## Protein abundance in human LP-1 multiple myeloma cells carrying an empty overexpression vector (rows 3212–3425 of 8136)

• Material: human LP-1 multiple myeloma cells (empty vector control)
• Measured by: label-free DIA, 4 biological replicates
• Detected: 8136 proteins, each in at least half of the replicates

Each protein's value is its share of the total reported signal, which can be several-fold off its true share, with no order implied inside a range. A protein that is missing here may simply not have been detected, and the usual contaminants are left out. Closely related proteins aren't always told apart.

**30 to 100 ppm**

| gene | description |
| --- | --- |
| ABI1 | Abl interactor 1 |
| ACSL3 | Fatty acid CoA ligase Acsl3 |
| AK6 | Adenylate kinase isoenzyme 6 |
| ALAD | Delta-aminolevulinic acid dehydratase |
| AMH | Muellerian-inhibiting factor |
| ANKFY1 | Rabankyrin-5 |
| ANLN | Anillin |
| AP3M1 | AP-3 complex subunit mu-1 |
| ARFGAP3 | ADP-ribosylation factor GTPase-activating protein 3 |
| ARHGAP19 | Rho GTPase-activating protein 19 |
| ARHGEF12 | Rho guanine nucleotide exchange factor 12 |
| ARL1 | ADP-ribosylation factor-like protein 1 |
| ARL2 | ADP-ribosylation factor-like protein 2 |
| ARL8A | ADP-ribosylation factor-like protein 8A |
| ASAH1 | Acid ceramidase |
| ATP6V0A1 | V-type proton ATPase 116 kDa subunit a 1 |
| ATP6V1F | V-type proton ATPase subunit F |
| ATP6V1H | V-type proton ATPase subunit H |
| ATXN2 | Ataxin-2 |
| BABAM1 | BRISC and BRCA1-A complex member 1 |
| BAG4 | BAG family molecular chaperone regulator 4 |
| BCR | Breakpoint cluster region protein |
| BRCC3 | Lys-63-specific deubiquitinase BRCC36 |
| CASP10 | Caspase-10 |
| CCDC43 | Coiled-coil domain-containing protein 43 |
| CCM2 | Cerebral cavernous malformations 2 protein |
| CDC16 | Cell division cycle protein 16 homolog |
| CDIPT | CDP-diacylglycerol--inositol 3-phosphatidyltransferase |
| CDKN2AIP | CDKN2A-interacting protein |
| CENPB | Major centromere autoantigen B |
| CERT1 | Ceramide transfer protein |
| CFAP298 | Cilia- and flagella-associated protein 298 |
| CGAS | Cyclic GMP-AMP synthase |
| CHCHD6 | MICOS complex subunit MIC25 |
| CHEK2 | Serine/threonine-protein kinase Chk2 |
| CHLSN | Protein cholesin |
| CIAO2A | Cytosolic iron-sulfur assembly component 2A |
| CNMD | Leukocyte cell-derived chemotaxin 1 |
| COA6 | Cytochrome c oxidase assembly factor 6 homolog |
| CPQ | Carboxypeptidase Q |
| CPVL | Probable serine carboxypeptidase CPVL |
| CSRP1 | Cysteine and glycine-rich protein 1 |
| CTCF | Transcriptional repressor CTCF |
| CTU2 | Cytoplasmic tRNA 2-thiolation protein 2 |
| CUSTOS | Protein CUSTOS |
| CYB5R1 | NADH-cytochrome b5 reductase 1 |
| DCAKD | Dephospho-CoA kinase domain-containing protein |
| DCTD | Deoxycytidylate deaminase |
| DCTN3 | Dynactin subunit 3 |
| DDA1 | DET1- and DDB1-associated protein 1 |
| DDX51 | ATP-dependent RNA helicase DDX51 |
| DDX52 | Probable ATP-dependent RNA helicase DDX52 |
| DHX29 | ATP-dependent RNA helicase DHX29 |
| DMAP1 | DNA methyltransferase 1-associated protein 1 |
| DNAJC19 | Mitochondrial import inner membrane translocase subunit TIM14 |
| DNM3 | Dynamin-3 |
| DRG2 | Developmentally-regulated GTP-binding protein 2 |
| EAPP | E2F-associated phosphoprotein |
| EBAG9 | Receptor-binding cancer antigen expressed on SiSo cells |
| EHMT2 | Histone-lysine N-methyltransferase EHMT2 |
| EIF2D | Eukaryotic translation initiation factor 2D |
| EMC7 | Endoplasmic reticulum membrane protein complex subunit 7 |
| ENO3 | Beta-enolase |
| ERGIC3 | Endoplasmic reticulum-Golgi intermediate compartment protein 3 |
| ESCO1 | N-acetyltransferase ESCO1 |
| ETHE1 | Persulfide dioxygenase ETHE1, mitochondrial |
| EXOC4 | Exocyst complex component 4 |
| FAM91A1 | Protein FAM91A1 |
| FANCI | Fanconi anemia group I protein |
| FARP1 | FERM, ARHGEF and pleckstrin domain-containing protein 1 |
| FHL3 | Four and a half LIM domains protein 3 |
| FLAD1 | FAD synthase |
| FLOT2 | Flotillin-2 |
| FOXK2 | Forkhead box protein K2 |
| FOXO3 | Forkhead box protein O3 |
| GARRE1 | Granule associated Rac and RHOG effector protein 1 |
| GCA | Grancalcin |
| GGA3 | ADP-ribosylation factor-binding protein GGA3 |
| GJA1 | Gap junction alpha-1 protein |
| GNPDA2 | Glucosamine-6-phosphate deaminase 2 |
| GSN | Gelsolin |
| GSTM2 | Glutathione S-transferase Mu 2 |
| HDAC7 | Histone deacetylase 7 |
| HECTD3 | E3 ubiquitin-protein ligase HECTD3 |
| HPF1 | Histone PARylation factor 1 |
| INTS10 | Integrator complex subunit 10 |
| ITCH | E3 ubiquitin-protein ligase Itchy homolog |
| ITPR3 | Inositol 1,4,5-trisphosphate-gated calcium channel ITPR3 |
| IVNS1ABP | Influenza virus NS1A-binding protein |
| KDM3A | Lysine-specific demethylase 3A |
| KDSR | 3-ketodihydrosphingosine reductase |
| KMT2C | Histone-lysine N-methyltransferase 2C |
| KNOP1 | Lysine-rich nucleolar protein 1 |
| KPNA4 | Importin subunit alpha-3 |
| LDB1 | LIM domain-binding protein 1 |
| LIMD2 | LIM domain-containing protein 2 |
| LNPK | Endoplasmic reticulum junction formation protein lunapark |
| LRRC41 | Leucine-rich repeat-containing protein 41 |
| LUC7L | Putative RNA-binding protein Luc7-like 1 |
| MAGT1 | Dolichyl-diphosphooligosaccharide--protein glycosyltransferase subunit MAGT1 |
| MANBA | Beta-mannosidase |
| MAP4K1 | Mitogen-activated protein kinase kinase kinase kinase 1 |
| MAP7D1 | MAP7 domain-containing protein 1 |
| MARCKS | Myristoylated alanine-rich C-kinase substrate |
| MAZ | Myc-associated zinc finger protein |
| MED23 | Mediator of RNA polymerase II transcription subunit 23 |
| MGAT2 | Alpha-1,6-mannosyl-glycoprotein 2-beta-N-acetylglucosaminyltransferase |
| MIA3 | Transport and Golgi organization protein 1 homolog |
| MORF4L1 | Mortality factor 4-like protein 1 |
| MPHOSPH6 | M-phase phosphoprotein 6 |
| MRPL13 | Large ribosomal subunit protein uL13m |
| MRPL14 | Large ribosomal subunit protein uL14m |
| MRPS24 | Small ribosomal subunit protein uS3m |
| MRPS27 | Small ribosomal subunit protein mS27 |
| MSL3 | MSL complex subunit 3 |
| MTIF2 | Translation initiation factor IF-2, mitochondrial |
| NBAS | NBAS subunit of NRZ tethering complex |
| NEK9 | Serine/threonine-protein kinase Nek9 |
| NFIL3 | Nuclear factor interleukin-3-regulated protein |
| NMRAL1 | NmrA-like family domain-containing protein 1 |
| OXNAD1 | Oxidoreductase NAD-binding domain-containing protein 1 |
| POU2AF1 | POU domain class 2-associating factor 1 |
| PRDM1 | PR domain zinc finger protein 1 |
| PTPN23 | Tyrosine-protein phosphatase non-receptor type 23 |
| PUM2 | Pumilio homolog 2 |
| RAB1A | Ras-related protein Rab-1A |
| RALGAPB | Ral GTPase-activating protein subunit beta |
| RBM5 | RNA-binding protein 5 |
| RBM6 | RNA-binding protein 6 |
| RDH14 | Retinol dehydrogenase 14 |
| RDX | Radixin |
| RFK | Riboflavin kinase |
| RFT1 | Man(5)GlcNAc(2)-PP-dolichol translocation protein RFT1 |
| RFX5 | DNA-binding protein RFX5 |
| RGN | Regucalcin |
| RHOG | Rho-related GTP-binding protein RhoG |
| RIOK3 | Serine/threonine-protein kinase RIO3 |
| RPF1 | Ribosome production factor 1 |
| RRAGC | Ras-related GTP-binding protein C |
| SBF1 | Myotubularin-related protein 5 |
| SIRT2 | NAD-dependent protein deacetylase sirtuin-2 |
| SKIC3 | Superkiller complex protein 3 |
| SLBP | Histone RNA hairpin-binding protein |
| SLC25A1 | Tricarboxylate transport protein, mitochondrial |
| SMAD4 | Mothers against decapentaplegic homolog 4 |
| SMC5 | Structural maintenance of chromosomes protein 5 |
| SMC6 | Structural maintenance of chromosomes protein 6 |
| SNAP29 | Synaptosomal-associated protein 29 |
| SNX9 | Sorting nexin-9 |
| SPAG5 | Sperm-associated antigen 5 |
| SPC24 | Kinetochore protein Spc24 |
| SQLE | Squalene monooxygenase |
| STAG1 | Cohesin subunit SA-1 |
| STAM2 | Signal transducing adapter molecule 2 |
| STRN4 | Striatin-4 |
| SYF2 | Pre-mRNA-splicing factor SYF2 |
| SYNRG | Synergin gamma |
| SYPL1 | Synaptophysin-like protein 1 |
| TASOR | Protein TASOR |
| TBC1D17 | TBC1 domain family member 17 |
| TBCD | Tubulin-specific chaperone D |
| TBL2 | Transducin beta-like protein 2 |
| TCF25 | Ribosome quality control complex subunit TCF25 |
| TDP2 | Tyrosyl-DNA phosphodiesterase 2 |
| TENT5A | Terminal nucleotidyltransferase 5A |
| TFB1M | Dimethyladenosine transferase 1, mitochondrial |
| TIMM10 | Mitochondrial import inner membrane translocase subunit Tim10 |
| TMEM123 | Porimin |
| TOM1 | Target of Myb1 membrane trafficking protein |
| TRAFD1 | TRAF-type zinc finger domain-containing protein 1 |
| TTC39C | Tetratricopeptide repeat protein 39C |
| UBE2T | Ubiquitin-conjugating enzyme E2 T |
| USP16 | Ubiquitin carboxyl-terminal hydrolase 16 |
| UVRAG | UV radiation resistance-associated gene protein |
| VMP1 | Vacuole membrane protein 1 |
| VPS33B | Vacuolar protein sorting-associated protein 33B |
| VRK3 | Serine/threonine-protein kinase VRK3 |
| VWA8 | von Willebrand factor A domain-containing protein 8 |
| WARS2 | Tryptophan--tRNA ligase, mitochondrial |
| WDR59 | GATOR2 complex protein WDR59 |
| WRAP73 | WD repeat-containing protein WRAP73 |
| ZC3H7B | Zinc finger CCCH domain-containing protein 7B |
| ZMAT2 | Zinc finger matrin-type protein 2 |
| ZMPSTE24 | CAAX prenyl protease 1 homolog |
| ZMYM3 | Zinc finger MYM-type protein 3 |
| ZNF281 | Zinc finger protein 281 |
| ZNF830 | Zinc finger protein 830 |

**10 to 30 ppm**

| gene name | name |
| --- | --- |
| ANKRD27 | Ankyrin repeat domain-containing protein 27 |
| CRBN | Protein cereblon |
| DCUN1D5 | DCN1-like protein 5 |
| DDX19B | ATP-dependent RNA helicase DDX19B |
| DGKA | Diacylglycerol kinase alpha |
| DHCR24 | Delta(24)-sterol reductase |
| DNAAF10 | Dynein axonemal assembly factor 10 |
| EZH2 | Histone-lysine N-methyltransferase EZH2 |
| GHITM | Growth hormone-inducible transmembrane protein |
| IGSF8 | Immunoglobulin superfamily member 8 |
| INTS3 | Integrator complex subunit 3 |
| INTS8 | Integrator complex subunit 8 |
| KRR1 | KRR1 small subunit processome component homolog |
| MARK2 | Serine/threonine-protein kinase MARK2 |
| MCAT | Malonyl-CoA-acyl carrier protein transacylase, mitochondrial |
| MRPS12 | Small ribosomal subunit protein uS12m |
| MRPS15 | Small ribosomal subunit protein uS15m |
| NEK7 | Serine/threonine-protein kinase Nek7 |
| NIPSNAP3A | Protein NipSnap homolog 3A |
| PRKCA | Protein kinase C alpha type |
| PTK2B | Protein-tyrosine kinase 2-beta |
| RAP1GDS1 | Rap1 GTPase-GDP dissociation stimulator 1 |
| SNX29 | Sorting nexin-29 |
| TOX4 | TOX high mobility group box family member 4 |
| TRAPPC6B | Trafficking protein particle complex subunit 6B |
| UBL4A | Ubiquitin-like protein 4A |
| ZMYM4 | Zinc finger MYM-type protein 4 |